# rsm7 Small ribosomal subunit protein uS7m, Neurospora crassa [Q7S6M9]

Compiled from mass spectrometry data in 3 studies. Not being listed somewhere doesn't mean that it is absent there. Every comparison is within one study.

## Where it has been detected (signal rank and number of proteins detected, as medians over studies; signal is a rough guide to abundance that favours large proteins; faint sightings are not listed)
• mycelium | #1200 of 3600 (1 study)
• cultured cells | #1200 of 3200 (2 studies, 1000 to 1400)
• conidia | #1900 of 3600 (1 study)